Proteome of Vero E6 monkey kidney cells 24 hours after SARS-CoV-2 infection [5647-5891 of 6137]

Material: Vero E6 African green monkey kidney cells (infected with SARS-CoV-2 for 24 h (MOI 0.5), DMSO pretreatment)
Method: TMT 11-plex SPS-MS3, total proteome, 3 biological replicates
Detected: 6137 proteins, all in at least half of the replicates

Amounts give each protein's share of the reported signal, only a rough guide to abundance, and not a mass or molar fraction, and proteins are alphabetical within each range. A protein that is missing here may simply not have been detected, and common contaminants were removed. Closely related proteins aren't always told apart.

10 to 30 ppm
A0A0D9RAU8 4F5 domain-containing protein
A0A0D9RBM2 MFS domain-containing protein
A0A0D9RNW6 glycerol kinase
A0A0D9RPV3 PDZ domain-containing protein
A0A0D9RTZ4 GBD/FH3 domain-containing protein
A0A0D9RYN5 Ribonuclease H2 subunit B
A0A0D9S2Q8 Caspase recruitment domain-containing protein 8
A0A0D9S7A0 PRP38_assoc domain-containing protein
A0A0D9SCR0 CCHC-type domain-containing protein
A0A0D9SEF9 Large ribosomal subunit protein eL39
ABCD4 ATP binding cassette subfamily D member 4
ABHD17B Abhydrolase domain containing 17B
ACOT11 Acyl-CoA thioesterase 11
AGFG2 ArfGAP with FG repeats 2
AGGF1 Angiogenic factor with G patch and FHA domains 1
AGPAT2 1-acyl-sn-glycerol-3-phosphate acyltransferase
AHCYL2 Adenosylhomocysteinase like 2
ALDH1L1 10-formyltetrahydrofolate dehydrogenase
AMBRA1 Autophagy and beclin 1 regulator 1
AMDHD2 N-acetylglucosamine-6-phosphate deacetylase
ANKIB1 RBR-type E3 ubiquitin transferase
ANKRD27 Ankyrin repeat domain 27
ANKRD40 Ankyrin repeat domain 40
AP4B1 AP complex subunit beta
APAF1 Apoptotic protease-activating factor 1
APOO MICOS complex subunit
ARID3A AT-rich interaction domain 3A
ASAH1 N-acylsphingosine amidohydrolase 1
ATF7 Cyclic AMP-dependent transcription factor ATF-7
ATG13 Autophagy-related protein 13
ATP8A1 Phospholipid-transporting ATPase
AURKA Aurora kinase A
AURKB Aurora kinase B
AXL AXL receptor tyrosine kinase
AZI2 5-azacytidine induced 2
BACH1 BTB domain and CNC homolog 1
BLOC1S3 Biogenesis of lysosome-related organelles complex 1 subunit 3
BLTP2 Bridge-like lipid transfer protein family member 2
BMP1 Metalloendopeptidase
BORCS7 BLOC-1-related complex subunit 7
BRIP1 BRCA1 interacting protein C-terminal helicase 1
BST1 Bone marrow stromal cell antigen 1
C2CD2L C2CD2 like
C2CD5 C2 calcium dependent domain containing 5
CA12 Carbonic anhydrase 12
CCDC8 Coiled-coil domain containing 8
CCDC97 Coiled-coil domain containing 97
CCS Copper chaperone for superoxide dismutase
CDCA7L Cell division cycle associated 7 like
CENPQ Centromere protein Q
CENPS Centromere protein S
CEP57 Centrosomal protein 57
CFAP410 Cilia and flagella associated protein 410
CLIP4 CAP-Gly domain containing linker protein family member 4
CLPTM1L CLPTM1 like
CMYA5 Cardiomyopathy associated 5
COBL Cordon-bleu WH2 repeat protein
COG2 Component of oligomeric golgi complex 2
COG8 Conserved oligomeric Golgi complex subunit 8
COL11A1 Collagen type XI alpha 1 chain
COMMD1 Copper metabolism domain containing 1
COQ8B Coenzyme Q8B
COX7A1 Cytochrome c oxidase subunit 7A1
CRYBG3 Crystallin beta-gamma domain containing 3
CTTNBP2 Cortactin binding protein 2
CYP2U1 Cytochrome P450 family 2 subfamily U member 1
CYTH2 Cytohesin 2
DEPDC5 DEP domain-containing protein
DGKZ Diacylglycerol kinase
DHCR24 24-dehydrocholesterol reductase
DIPK1A Divergent protein kinase domain 1A
DNAJC12 DnaJ heat shock protein family (Hsp40) member C12
DPP7 Dipeptidyl peptidase 7
DSN1 DSN1 component of MIS12 kinetochore complex
EEPD1 Endonuclease/exonuclease/phosphatase family domain containing 1
EFEMP1 EGF containing fibulin extracellular matrix protein 1
ELF4 E74 like ETS transcription factor 4
ELMSAN1 ELM2 and Myb/SANT domain containing 1
EPB41L4B Erythrocyte membrane protein band 4.1 like 4B
EPHB4 EPH receptor B4
ERAP2 Aminopeptidase
ERCC6 ERCC excision repair 6, chromatin remodeling factor
ESPL1 Extra spindle pole bodies like 1, separase
EVI5L Ecotropic viral integration site 5 like
FAM160B2 Family with sequence similarity 160 member B2
FAM193B Family with sequence similarity 193 member B
FAM204A Family with sequence similarity 204 member A
FAM20B FAM20B glycosaminoglycan xylosylkinase
FAM83B Family with sequence similarity 83 member B
FBXO11 F-box protein 11
FBXO38 F-box protein 38
FBXO44 F-box protein 44
FBXW11 F-box and WD repeat domain containing 11
FBXW4 F-box and WD repeat domain containing 4
FGGY FGGY carbohydrate kinase domain containing
FMNL1 Formin like 1
FN3K Fructosamine 3 kinase
FNTA Farnesyltransferase, CAAX box, alpha
FOXRED1 FAD dependent oxidoreductase domain containing 1
FSTL3 Follistatin like 3
GDAP2 Ganglioside induced differentiation associated protein 2
GGA2 Golgi associated, gamma adaptin ear containing, ARF binding protein 2
GJA1 Gap junction protein
GMPR GMP reductase
GPRC5A G protein-coupled receptor class C group 5 member A
GPRIN3 GPRIN family member 3
GRAMD1B GRAM domain containing 1B
GRK5 G protein-coupled receptor kinase
HAUS4 HAUS augmin like complex subunit 4
HDAC5 Histone deacetylase
HDAC7 Histone deacetylase
HELZ2 Helicase with zinc finger 2
HYI Putative hydroxypyruvate isomerase
HYKK Hydroxylysine kinase
IFT22 Intraflagellar transport 22
IGF1R Tyrosine-protein kinase receptor
INHBA Inhibin subunit beta A
JADE1 Jade family PHD finger 1
KANSL1 KAT8 regulatory NSL complex subunit 1
KAT6A Histone acetyltransferase
KCTD13 Potassium channel tetramerization domain containing 13
KDM5C Lysine demethylase 5C
KIAA0930 KIAA0930
KLHL14 Kelch like family member 14
L1CAM L1 cell adhesion molecule
LCMT2 Leucine carboxyl methyltransferase 2
LDHAL6B L-lactate dehydrogenase
LIAS Lipoyl synthase, mitochondrial
LRRC8E Leucine rich repeat containing 8 VRAC subunit E
MACO1 Macoilin 1
MADD MAP kinase activating death domain
MARF1 Meiosis regulator and mRNA stability factor 1
MAX MYC associated factor X
MCRS1 Microspherule protein 1
MIF Macrophage migration inhibitory factor
MORC4 MORC family CW-type zinc finger 4
MPHOSPH8 M-phase phosphoprotein 8
MPP7 Membrane palmitoylated protein 7
MSRB2 Peptide-methionine (R)-S-oxide reductase
MTBP MDM2 binding protein
MTFMT Mitochondrial methionyl-tRNA formyltransferase
MTFP1 Mitochondrial fission process 1
MYADM Myeloid associated differentiation marker
MYO19 Myosin XIX
MYORG Myogenesis regulating glycosidase (putative)
NDOR1 NADPH-dependent diflavin oxidoreductase 1
NEU1 Neuraminidase 1
NFATC1 Nuclear factor of activated T cells 1
NID1 Nidogen 1
NKTR Natural killer cell triggering receptor
NPL N-acetylneuraminate pyruvate lyase
NRM Nurim
NUDT1 Nudix hydrolase 1
OBI1 ORC ubiquitin ligase 1
OFD1 OFD1 centriole and centriolar satellite protein
OGFRL1 Opioid growth factor receptor like 1
OSCP1 Organic solute carrier partner 1
P3H3 Prolyl 3-hydroxylase 3
PAK1 Non-specific serine/threonine protein kinase
PAN3 PAN2-PAN3 deadenylation complex subunit PAN3
PDSS2 Decaprenyl diphosphate synthase subunit 2
PHKA1 Phosphorylase b kinase regulatory subunit
PIGG Phosphatidylinositol glycan anchor biosynthesis class G
PITPNC1 Phosphatidylinositol transfer protein cytoplasmic 1
PKP4 Plakophilin 4
PLCL2 Phosphoinositide phospholipase C
PLD2 Phospholipase
PM20D2 Peptidase M20 domain-containing protein 2
POLG DNA polymerase gamma, catalytic subunit
POLR3C RNA polymerase III subunit C3
PPCDC Phosphopantothenoylcysteine decarboxylase
PPM1D Protein phosphatase, Mg2+/Mn2+ dependent 1D
PPP6R2 Protein phosphatase 6 regulatory subunit 2
PRKAA1 Non-specific serine/threonine protein kinase
PRKD3 Serine/threonine-protein kinase
PRR14L Proline rich 14 like
PWWP2A PWWP domain containing 2A
RAB33B RAB33B, member RAS oncogene family
RAB4A RAB4A, member RAS oncogene family
RAB4B Ras-related protein Rab-4
RAD51 DNA repair protein RAD51 homolog
RASA3 RAS p21 protein activator 3
RCCD1 RCC1 domain containing 1
RIPOR1 RHO family interacting cell polarization regulator 1
RPL3L Ribosomal protein L3 like
RPUSD4 RNA pseudouridine synthase D4
RSRC2 Arginine and serine rich coiled-coil 2
RUFY3 RUN and FYVE domain containing 3
SEC22A SEC22 homolog A, vesicle trafficking protein
SECISBP2L SECIS binding protein 2 like
SERF1A 4F5 domain-containing protein
SETX Senataxin
SGO2 Shugoshin 2
SHB SH2 domain containing adaptor protein B
SHQ1 SHQ1, H/ACA ribonucleoprotein assembly factor
SIRT3 NAD-dependent protein deacetylase
SLC35E1 Solute carrier family 35 member E1
SMG7 SMG7 nonsense mediated mRNA decay factor
SNRK SNF related kinase
SNX32 Sorting nexin
SPATA5L1 Spermatogenesis associated 5 like 1
SPINT2 Serine peptidase inhibitor, Kunitz type 2
ST7 Suppression of tumorigenicity 7
STAMBPL1 STAM binding protein like 1
SYDE1 Synapse defective Rho GTPase homolog 1
SYNGR2 Synaptogyrin
TAF6L TATA-box binding protein associated factor 6 like
TAPBPL TAP binding protein like
TARBP1 TAR (HIV-1) RNA binding protein 1
TBC1D10A TBC1 domain family member 10A
TBC1D25 TBC1 domain family member 25
TMEM179B Transmembrane protein 179B
TMEM231 Transmembrane protein 231
TOP3A DNA topoisomerase
TRAF6 TNF receptor-associated factor
TRAPPC10 Trafficking protein particle complex subunit 10
TRAPPC2B Trafficking protein particle complex subunit 2B
TRAPPC9 Trafficking protein particle complex 9
TRMU tRNA 5-methylaminomethyl-2-thiouridylate methyltransferase
TRPS1 Transcriptional repressor GATA binding 1
TSC2 TSC complex subunit 2
TTC39A Tetratricopeptide repeat domain 39A
TULP3 Tubby-like protein
TXNDC16 Thioredoxin domain containing 16
UBE2J1 Ubiquitin conjugating enzyme E2 J1
UGT1A5 UDP-glucuronosyltransferase
UIMC1 Ubiquitin interaction motif containing 1
ULK1 Unc-51 like autophagy activating kinase 1
UNC5D Unc-5 netrin receptor D
UPK1B Tetraspanin
URB1 URB1 ribosome biogenesis homolog
USP3 Ubiquitin carboxyl-terminal hydrolase
WDR24 WD repeat domain 24
WDR34 WD repeat domain 34
YPEL5 Protein yippee-like
ZFYVE27 Zinc finger FYVE-type containing 27
ZHX1 Zinc fingers and homeoboxes 1
ZMYND11 Zinc finger MYND-type containing 11
ZNF316 Zinc finger protein 316
ZNF593 Zinc finger protein 593
ZNF609 Zinc finger protein 609
ZNF771 Zinc finger protein 771
ZNRD1 DNA-directed RNA polymerase subunit
ZRSR2 Zinc finger CCCH-type, RNA binding motif and serine/arginine rich 2
ZSWIM8 Zinc finger SWIM-type containing 8